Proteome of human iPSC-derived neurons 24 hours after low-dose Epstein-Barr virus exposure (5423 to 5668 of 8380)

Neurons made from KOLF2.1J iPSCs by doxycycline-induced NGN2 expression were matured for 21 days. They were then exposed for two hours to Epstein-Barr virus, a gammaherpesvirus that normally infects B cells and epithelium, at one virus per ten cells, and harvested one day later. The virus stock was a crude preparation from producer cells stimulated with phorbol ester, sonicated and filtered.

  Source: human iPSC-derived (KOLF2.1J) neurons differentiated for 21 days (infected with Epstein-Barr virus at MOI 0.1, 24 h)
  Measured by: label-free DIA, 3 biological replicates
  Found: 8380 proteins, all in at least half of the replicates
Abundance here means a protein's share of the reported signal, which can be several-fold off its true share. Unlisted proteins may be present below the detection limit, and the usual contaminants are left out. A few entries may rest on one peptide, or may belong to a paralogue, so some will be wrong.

  C7orf25, UPF0415 protein C7orf25 [Q9BPX7]; 7.8 ppm
  SBK1, Serine/threonine-protein kinase SBK1 [Q52WX2]; 7.8 ppm
  SLC4A1AP, Kanadaptin [Q9BWU0]; 7.8 ppm
  ENPP4, Bis(5'-adenosyl)-triphosphatase ENPP4 [Q9Y6X5]; 7.8 ppm
  TXNDC16, Thioredoxin domain-containing protein 16 [Q9P2K2]; 7.8 ppm
  GRK4, G protein-coupled receptor kinase 4 [P32298]; 7.8 ppm
  CNNM3, Metal transporter CNNM3 [Q8NE01]; 7.8 ppm
  STX6, Syntaxin-6 [O43752]; 7.7 ppm
  ZNF318, Zinc finger protein 318 [Q5VUA4]; 7.7 ppm
  PARP2, Poly [ADP-ribose] polymerase 2 [Q9UGN5]; 7.7 ppm
  TMEM126B, Complex I assembly factor TMEM126B, mitochondrial [Q8IUX1]; 7.7 ppm
  NUDT15, Nucleotide triphosphate diphosphatase NUDT15 [Q9NV35]; 7.7 ppm
  PHKA1, Phosphorylase b kinase regulatory subunit alpha, skeletal muscle isoform [P46020]; 7.7 ppm
  USP25, Ubiquitin carboxyl-terminal hydrolase 25 [Q9UHP3]; 7.7 ppm
  CLP1, Polyribonucleotide 5'-hydroxyl-kinase Clp1 [Q92989]; 7.7 ppm
  HS3ST3A1/HS3ST3B1/HS3ST6, Heparan sulfate glucosamine 3-O-sulfotransferase 3A1 [Q9Y663]; 7.7 ppm
  PGK2, Phosphoglycerate kinase 2 [P07205]; 7.7 ppm
  DDX10, Probable ATP-dependent RNA helicase DDX10 [Q13206]; 7.7 ppm
  LIPE, Hormone-sensitive lipase [Q05469]; 7.7 ppm
  DPH1, 2-(3-amino-3-carboxypropyl)histidine synthase subunit 1 [Q9BZG8]; 7.7 ppm
  GATB, Glutamyl-tRNA(Gln) amidotransferase subunit B, mitochondrial [O75879]; 7.7 ppm
  LRP1B, Low-density lipoprotein receptor-related protein 1B [Q9NZR2]; 7.7 ppm
  PXYLP1, 2-phosphoxylose phosphatase 1 [Q8TE99]; 7.7 ppm
  NFKB1, Nuclear factor NF-kappa-B p105 subunit [P19838]; 7.7 ppm
  RANBP17, Ran-binding protein 17 [Q9H2T7]; 7.7 ppm
  MED17, Mediator of RNA polymerase II transcription subunit 17 [Q9NVC6]; 7.7 ppm
  TADA2B, Transcriptional adapter 2-beta [Q86TJ2]; 7.7 ppm
  FAXC, Failed axon connections homolog [Q5TGI0]; 7.7 ppm
  GRM3, Metabotropic glutamate receptor 3 [Q14832]; 7.7 ppm
  SAMD8, Sphingomyelin synthase-related protein 1 [Q96LT4]; 7.7 ppm
  RBM19, Probable RNA-binding protein 19 [Q9Y4C8]; 7.6 ppm
  ZFYVE19, Abscission/NoCut checkpoint regulator [Q96K21]; 7.6 ppm
  KIAA0319L, Dyslexia-associated protein KIAA0319-like protein [Q8IZA0]; 7.6 ppm
  CECR2, Chromatin remodeling regulator CECR2 [Q9BXF3]; 7.6 ppm
  SGF29, SAGA-associated factor 29 [Q96ES7]; 7.6 ppm
  CENPVL1/CENPVL3/CENPVL2, Centromere protein V-like protein 1 [A0A0U1RR11]; 7.6 ppm
  PRIM1, DNA primase small subunit [P49642]; 7.6 ppm
  REEP6, Receptor expression-enhancing protein 6 [Q96HR9]; 7.6 ppm
  LPCAT2, Lysophosphatidylcholine acyltransferase 2 [Q7L5N7]; 7.6 ppm
  UTRN, Utrophin [P46939]; 7.6 ppm
  ELFN2/ELFN1, Protein phosphatase 1 regulatory subunit 29 [Q5R3F8]; 7.6 ppm
  FHIP1B, FHF complex subunit HOOK-interacting protein 1B [Q8N612]; 7.6 ppm
  SNIP1, Smad nuclear-interacting protein 1 [Q8TAD8]; 7.6 ppm
  ARFRP1, ADP-ribosylation factor-related protein 1 [Q13795]; 7.6 ppm
  BAZ2B, Bromodomain adjacent to zinc finger domain protein 2B [Q9UIF8]; 7.6 ppm
  ABCC4, ATP-binding cassette sub-family C member 4 [O15439]; 7.6 ppm
  MAFK/MAFG, Transcription factor MafK [O60675]; 7.6 ppm
  SLC27A3, Long-chain fatty acid transport protein 3 [Q5K4L6]; 7.6 ppm
  NDRG2, Protein NDRG2 [Q9UN36]; 7.6 ppm
  TIAM1, Rho guanine nucleotide exchange factor TIAM1 [Q13009]; 7.6 ppm
  MAP3K10, Mitogen-activated protein kinase kinase kinase 10 [Q02779]; 7.6 ppm
  SEPTIN10, Septin-10 [Q9P0V9]; 7.6 ppm
  CLYBL, Citramalyl-CoA lyase, mitochondrial [Q8N0X4]; 7.6 ppm
  TXN2, Thioredoxin, mitochondrial [Q99757]; 7.6 ppm
  ZNRF1, E3 ubiquitin-protein ligase ZNRF1 [Q8ND25]; 7.6 ppm
  DESI2, Deubiquitinase DESI2 [Q9BSY9]; 7.6 ppm
  CCDC25, Coiled-coil domain-containing protein 25 [Q86WR0]; 7.6 ppm
  DCUN1D3, DCN1-like protein 3 [Q8IWE4]; 7.6 ppm
  HLA-DRA/HLA-DQA2, HLA class II histocompatibility antigen, DR alpha chain [P01903]; 7.6 ppm
  PAN3, PAN2-PAN3 deadenylation complex subunit PAN3 [Q58A45]; 7.6 ppm
  PELI1, E3 ubiquitin-protein ligase pellino homolog 1 [Q96FA3]; 7.6 ppm
  GRIA2, Glutamate receptor 2 [P42262]; 7.5 ppm
  DENND2A, DENN domain-containing protein 2A [Q9ULE3]; 7.5 ppm
  SERGEF, Secretion-regulating guanine nucleotide exchange factor [Q9UGK8]; 7.5 ppm
  UQCRH, Cytochrome b-c1 complex subunit 6, mitochondrial [P07919]; 7.5 ppm
  INTS15, Integrator complex subunit 15 [Q96N11]; 7.5 ppm
  MSL1, Male-specific lethal 1 homolog [Q68DK7]; 7.5 ppm
  ACTMAP, Actin maturation protease [Q5BKX5]; 7.5 ppm
  ARHGEF17, Rho guanine nucleotide exchange factor 17 [Q96PE2]; 7.5 ppm
  KIF26B/KIF26A, Kinesin-like protein KIF26B [Q2KJY2]; 7.5 ppm
  COA1, Cytochrome c oxidase assembly factor 1 homolog [Q9GZY4]; 7.5 ppm
  MUL1, Mitochondrial ubiquitin ligase activator of NFKB 1 [Q969V5]; 7.5 ppm
  KLHL11, Kelch-like protein 11 [Q9NVR0]; 7.5 ppm
  ITGA6, Integrin alpha-6 [P23229]; 7.5 ppm
  HECA, Headcase protein homolog [Q9UBI9]; 7.5 ppm
  ADGRB2/ADGRB3, Adhesion G protein-coupled receptor B2 [O60241]; 7.5 ppm
  PCYT1B, Choline-phosphate cytidylyltransferase B [Q9Y5K3]; 7.4 ppm
  CCP110, Centriolar coiled-coil protein of 110 kDa [O43303]; 7.4 ppm
  SLC6A6, Sodium- and chloride-dependent taurine transporter [P31641]; 7.4 ppm
  LRCH3, DISP complex protein LRCH3 [Q96II8]; 7.4 ppm
  LY6H, Lymphocyte antigen 6H [O94772]; 7.4 ppm
  TPGS1, Tubulin polyglutamylase complex subunit 1 [Q6ZTW0]; 7.4 ppm
  USP31, Ubiquitin carboxyl-terminal hydrolase 31 [Q70CQ4]; 7.4 ppm
  SLC25A27, Mitochondrial uncoupling protein 4 [O95847]; 7.4 ppm
  GTF2A2, Transcription initiation factor IIA subunit 2 [P52657]; 7.4 ppm
  RINT1, RAD50-interacting protein 1 [Q6NUQ1]; 7.4 ppm
  IFT122, Intraflagellar transport protein 122 homolog [Q9HBG6]; 7.4 ppm
  CTH, Cystathionine gamma-lyase [P32929]; 7.4 ppm
  POU2F1, POU domain, class 2, transcription factor 1 [P14859]; 7.4 ppm
  MTG1, Mitochondrial ribosome-associated GTPase 1 [Q9BT17]; 7.4 ppm
  LAMA5, Laminin subunit alpha-5 [O15230]; 7.4 ppm
  UNC5B, Netrin receptor UNC5B [Q8IZJ1]; 7.4 ppm
  SFSWAP, Splicing factor, suppressor of white-apricot homolog [Q12872]; 7.4 ppm
  CPEB3, Cytoplasmic polyadenylation element-binding protein 3 [Q8NE35]; 7.4 ppm
  YTHDC2, 3'-5' RNA helicase YTHDC2 [Q9H6S0]; 7.4 ppm
  GNG4, Guanine nucleotide-binding protein G(I)/G(S)/G(O) subunit gamma-4 [P50150]; 7.4 ppm
  RTN2, Reticulon-2 [O75298]; 7.4 ppm
  TMEM9, Proton-transporting V-type ATPase complex assembly regulator TMEM9 [Q9P0T7]; 7.4 ppm
  BUD13, BUD13 homolog [Q9BRD0]; 7.4 ppm
  AJM1, Apical junction component 1 homolog [C9J069]; 7.4 ppm
  CUX1, Protein CASP [Q13948]; 7.3 ppm
  NDOR1, NADPH-dependent diflavin oxidoreductase 1 [Q9UHB4]; 7.3 ppm
  SERPINB8, Serpin B8 [P50452]; 7.3 ppm
  GNA14, Guanine nucleotide-binding protein subunit alpha-14 [O95837]; 7.3 ppm
  PNMA8C, Paraneoplastic antigen-like protein 8C [A0A1B0GUJ8]; 7.3 ppm
  KIF3C, Kinesin-like protein KIF3C [O14782]; 7.3 ppm
  PIK3R2, Phosphatidylinositol 3-kinase regulatory subunit beta [O00459]; 7.3 ppm
  PRMT6, Protein arginine N-methyltransferase 6 [Q96LA8]; 7.3 ppm
  ATM, Serine-protein kinase ATM [Q13315]; 7.3 ppm
  GREB1L, GREB1-like protein [Q9C091]; 7.3 ppm
  TRMT61A, tRNA (adenine(58)-N(1))-methyltransferase catalytic subunit TRMT61A [Q96FX7]; 7.3 ppm
  TBC1D9, TBC1 domain family member 9 [Q6ZT07]; 7.3 ppm
  PEX1, Peroxisomal ATPase PEX1 [O43933]; 7.3 ppm
  HSPA1B/HSPA1L/HSPA1A, Heat shock 70 kDa protein 1B [P0DMV9]; 7.3 ppm
  NRP2, Neuropilin-2 [O60462]; 7.3 ppm
  EEF1AKMT1, EEF1A lysine methyltransferase 1 [Q8WVE0]; 7.3 ppm
  TP53BP2, Apoptosis-stimulating of p53 protein 2 [Q13625]; 7.3 ppm
  SORCS1, VPS10 domain-containing receptor SorCS1 [Q8WY21]; 7.3 ppm
  FTL, Ferritin light chain [P02792]; 7.3 ppm
  OXNAD1, Oxidoreductase NAD-binding domain-containing protein 1 [Q96HP4]; 7.3 ppm
  PIEZO2, Piezo-type mechanosensitive ion channel component 2 [Q9H5I5]; 7.3 ppm
  PJA2, E3 ubiquitin-protein ligase Praja-2 [O43164]; 7.2 ppm
  HSD17B11, Estradiol 17-beta-dehydrogenase 11 [Q8NBQ5]; 7.2 ppm
  POLR3D, DNA-directed RNA polymerase III subunit RPC4 [P05423]; 7.2 ppm
  ABT1, Activator of basal transcription 1 [Q9ULW3]; 7.2 ppm
  PEX14, Peroxisomal membrane protein PEX14 [O75381]; 7.2 ppm
  TSEN34, tRNA-splicing endonuclease subunit Sen34 [Q9BSV6]; 7.2 ppm
  POMGNT1, Protein O-linked-mannose beta-1,2-N-acetylglucosaminyltransferase 1 [Q8WZA1]; 7.2 ppm
  TASOR2, Protein TASOR 2 [Q5VWN6]; 7.2 ppm
  CAMKMT, Calmodulin-lysine N-methyltransferase [Q7Z624]; 7.2 ppm
  KBTBD7, Kelch repeat and BTB domain-containing protein 7 [Q8WVZ9]; 7.2 ppm
  GLE1, mRNA export factor GLE1 [Q53GS7]; 7.2 ppm
  DOC2A, Double C2-like domain-containing protein alpha [Q14183]; 7.2 ppm
  ATF7IP, Activating transcription factor 7-interacting protein 1 [Q6VMQ6]; 7.2 ppm
  COQ9, Ubiquinone biosynthesis protein COQ9, mitochondrial [O75208]; 7.2 ppm
  MTHFD2L, Bifunctional methylenetetrahydrofolate dehydrogenase/cyclohydrolase 2, mitochondrial [Q9H903]; 7.2 ppm
  AFG2B, ATPase family gene 2 protein homolog B [Q9BVQ7]; 7.2 ppm
  SLC25A25, Mitochondrial adenyl nucleotide antiporter SLC25A25 [Q6KCM7]; 7.2 ppm
  C6orf89, Bombesin receptor-activated protein C6orf89 [Q6UWU4]; 7.2 ppm
  MCRIP1, Mapk-regulated corepressor-interacting protein 1 [C9JLW8]; 7.2 ppm
  TOP3B, DNA topoisomerase 3-beta-1 [O95985]; 7.1 ppm
  BCAS2, Pre-mRNA-splicing factor SPF27 [O75934]; 7.1 ppm
  FANCI, Fanconi anemia group I protein [Q9NVI1]; 7.1 ppm
  HIC2, Hypermethylated in cancer 2 protein [Q96JB3]; 7.1 ppm
  SORCS3, VPS10 domain-containing receptor SorCS3 [Q9UPU3]; 7.1 ppm
  DEF8, Differentially expressed in FDCP 8 homolog [Q6ZN54]; 7.1 ppm
  STX8, Syntaxin-8 [Q9UNK0]; 7.1 ppm
  RBM20, RNA-binding protein 20 [Q5T481]; 7.1 ppm
  RABAC1, Prenylated Rab acceptor protein 1 [Q9UI14]; 7.1 ppm
  POMT2, Protein O-mannosyl-transferase 2 [Q9UKY4]; 7.1 ppm
  ZSWIM8, Zinc finger SWIM domain-containing protein 8 [A7E2V4]; 7.1 ppm
  RHOQ, Rho-related GTP-binding protein RhoQ [P17081]; 7.1 ppm
  SLC1A3/SLC1A6, Excitatory amino acid transporter 1 [P43003]; 7.1 ppm
  TTC27, Tetratricopeptide repeat protein 27 [Q6P3X3]; 7.1 ppm
  GTPBP10, GTP-binding protein 10 [A4D1E9]; 7.1 ppm
  CXXC5, CXXC-type zinc finger protein 5 [Q7LFL8]; 7.1 ppm
  ERCC1, DNA excision repair protein ERCC-1 [P07992]; 7.1 ppm
  NSMCE4A, Non-structural maintenance of chromosomes element 4 homolog A [Q9NXX6]; 7.1 ppm
  EGFLAM, Pikachurin [Q63HQ2]; 7.1 ppm
  MPP7, MAGUK p55 subfamily member 7 [Q5T2T1]; 7.1 ppm
  B3GALNT1, UDP-GalNAc:beta-1,3-N-acetylgalactosaminyltransferase 1 [O75752]; 7 ppm
  MBD1, Methyl-CpG-binding domain protein 1 [Q9UIS9]; 7 ppm
  MOB3B, MOB kinase activator 3B [Q86TA1]; 7 ppm
  TAF6L, TAF6-like RNA polymerase II p300/CBP-associated factor-associated factor 65 kDa subunit 6L [Q9Y6J9]; 7 ppm
  TEFM, Transcription elongation factor, mitochondrial [Q96QE5]; 7 ppm
  C5orf22, UPF0489 protein C5orf22 [Q49AR2]; 7 ppm
  UXS1, UDP-glucuronic acid decarboxylase 1 [Q8NBZ7]; 7 ppm
  PEX3, Peroxisomal biogenesis factor 3 [P56589]; 7 ppm
  ADCY3, Adenylate cyclase type 3 [O60266]; 7 ppm
  PARD3, Partitioning defective 3 homolog [Q8TEW0]; 7 ppm
  CYB561, Transmembrane ascorbate-dependent reductase CYB561 [P49447]; 7 ppm
  NSG2, Neuronal vesicle trafficking-associated protein 2 [Q9Y328]; 7 ppm
  FOXK2, Forkhead box protein K2 [Q01167]; 7 ppm
  SEC14L1, SEC14-like protein 1 [Q92503]; 7 ppm
  FPGT, Fucose-1-phosphate guanylyltransferase [O14772]; 7 ppm
  DHX8, ATP-dependent RNA helicase DHX8 [Q14562]; 7 ppm
  GEMIN6, Gem-associated protein 6 [Q8WXD5]; 7 ppm
  NOL7, U3 small nucleolar RNA-associated protein NOL7 [Q9UMY1]; 7 ppm
  NAA80, N-alpha-acetyltransferase 80 [Q93015]; 7 ppm
  SLC6A9, Sodium- and chloride-dependent glycine transporter 1 [P48067]; 7 ppm
  NDUFA1, NADH dehydrogenase [ubiquinone] 1 alpha subcomplex subunit 1 [O15239]; 7 ppm
  AP4B1, AP-4 complex subunit beta-1 [Q9Y6B7]; 7 ppm
  HMGCR, 3-hydroxy-3-methylglutaryl-coenzyme A reductase [P04035]; 7 ppm
  MINDY2, Ubiquitin carboxyl-terminal hydrolase MINDY-2 [Q8NBR6]; 7 ppm
  DGKQ, Diacylglycerol kinase theta [P52824]; 7 ppm
  TRAFD1, TRAF-type zinc finger domain-containing protein 1 [O14545]; 6.9 ppm
  KDM4A, Lysine-specific demethylase 4A [O75164]; 6.9 ppm
  GOSR1, Golgi SNAP receptor complex member 1 [O95249]; 6.9 ppm
  IFT70A/IFT70B, Intraflagellar transport protein 70A [Q86WT1]; 6.9 ppm
  COX6A1, Cytochrome c oxidase subunit 6A1, mitochondrial [P12074]; 6.9 ppm
  GPR155, Lysosomal cholesterol signaling protein [Q7Z3F1]; 6.9 ppm
  RGS10, Regulator of G-protein signaling 10 [O43665]; 6.9 ppm
  THAP4, Peroxynitrite isomerase THAP4 [Q8WY91]; 6.9 ppm
  WDR19, WD repeat-containing protein 19 [Q8NEZ3]; 6.9 ppm
  RBMS3, RNA-binding motif, single-stranded-interacting protein 3 [Q6XE24]; 6.9 ppm
  TOX4, TOX high mobility group box family member 4 [O94842]; 6.9 ppm
  WIZ, Protein Wiz [O95785]; 6.9 ppm
  GTPBP6, Putative GTP-binding protein 6 [O43824]; 6.9 ppm
  VPS9D1, VPS9 domain-containing protein 1 [Q9Y2B5]; 6.9 ppm
  MLLT1, Protein ENL [Q03111]; 6.9 ppm
  NANP, N-acylneuraminate-9-phosphatase [Q8TBE9]; 6.9 ppm
  FAM241B, Protein FAM241B [Q96D05]; 6.9 ppm
  DDX19B, ATP-dependent RNA helicase DDX19B [Q9UMR2]; 6.9 ppm
  CNTNAP3B/CNTNAP3/CNTNAP4, Contactin-associated protein-like 3B [Q96NU0]; 6.9 ppm
  NPRL3, GATOR1 complex protein NPRL3 [Q12980]; 6.9 ppm
  SCRN2, Secernin-2 [Q96FV2]; 6.9 ppm
  PTPRE, Receptor-type tyrosine-protein phosphatase epsilon [P23469]; 6.9 ppm
  FEZ1, Fasciculation and elongation protein zeta-1 [Q99689]; 6.9 ppm
  HPCAL4, Hippocalcin-like protein 4 [Q9UM19]; 6.9 ppm
  AP4M1, AP-4 complex subunit mu-1 [O00189]; 6.9 ppm
  ACTB, Actin, cytoplasmic 1 [P60709]; 6.9 ppm
  RPUSD2, Pseudouridylate synthase RPUSD2 [Q8IZ73]; 6.9 ppm
  PDCD2, Programmed cell death protein 2 [Q16342]; 6.9 ppm
  SEMA6A, Semaphorin-6A [Q9H2E6]; 6.8 ppm
  INSR, Insulin receptor [P06213]; 6.8 ppm
  HACE1, E3 ubiquitin-protein ligase HACE1 [Q8IYU2]; 6.8 ppm
  RIN1, Ras and Rab interactor 1 [Q13671]; 6.8 ppm
  NME6, Nucleoside diphosphate kinase 6 [O75414]; 6.8 ppm
  FGFBP3, Fibroblast growth factor-binding protein 3 [Q8TAT2]; 6.8 ppm
  TBC1D22A, TBC1 domain family member 22A [Q8WUA7]; 6.8 ppm
  RXRB, Retinoic acid receptor RXR-beta [P28702]; 6.8 ppm
  ZNF787, Zinc finger protein 787 [Q6DD87]; 6.8 ppm
  RNF34, E3 ubiquitin-protein ligase RNF34 [Q969K3]; 6.8 ppm
  FAM234A, Protein FAM234A [Q9H0X4]; 6.8 ppm
  TCEA2, Transcription elongation factor A protein 2 [Q15560]; 6.8 ppm
  METTL21A, Protein N-lysine methyltransferase METTL21A [Q8WXB1]; 6.8 ppm
  IGDCC3, Immunoglobulin superfamily DCC subclass member 3 [Q8IVU1]; 6.8 ppm
  NSUN4, 5-cytosine rRNA methyltransferase NSUN4 [Q96CB9]; 6.8 ppm
  CXXC1, CXXC-type zinc finger protein 1 [Q9P0U4]; 6.8 ppm
  PLEKHA3, Pleckstrin homology domain-containing family A member 3 [Q9HB20]; 6.8 ppm
  LRFN5, Leucine-rich repeat and fibronectin type-III domain-containing protein 5 [Q96NI6]; 6.8 ppm
  PLEKHM2, Pleckstrin homology domain-containing family M member 2 [Q8IWE5]; 6.8 ppm
  BACH1, Transcription regulator protein BACH1 [O14867]; 6.8 ppm
  PPP1R2, Protein phosphatase inhibitor 2 [P41236]; 6.8 ppm
  CRYL1, Lambda-crystallin homolog [Q9Y2S2]; 6.8 ppm
  FGF12, Fibroblast growth factor 12 [P61328]; 6.8 ppm
  UBE3B, Ubiquitin-protein ligase E3B [Q7Z3V4]; 6.8 ppm
  GOLGA8B/GOLGA8A, Golgin subfamily A member 8B [A8MQT2]; 6.8 ppm
  CNKSR2, Connector enhancer of kinase suppressor of ras 2 [Q8WXI2]; 6.8 ppm
  FNBP4, Formin-binding protein 4 [Q8N3X1]; 6.8 ppm
  MED19, Mediator of RNA polymerase II transcription subunit 19 [A0JLT2]; 6.8 ppm
  ARHGEF40, Rho guanine nucleotide exchange factor 40 [Q8TER5]; 6.8 ppm
  STK11, Serine/threonine-protein kinase STK11 [Q15831]; 6.8 ppm
  LYAR, Cell growth-regulating nucleolar protein [Q9NX58]; 6.8 ppm
  EIF1AD, Probable RNA-binding protein EIF1AD [Q8N9N8]; 6.8 ppm
  PLA2G6, 85/88 kDa calcium-independent phospholipase A2 [O60733]; 6.8 ppm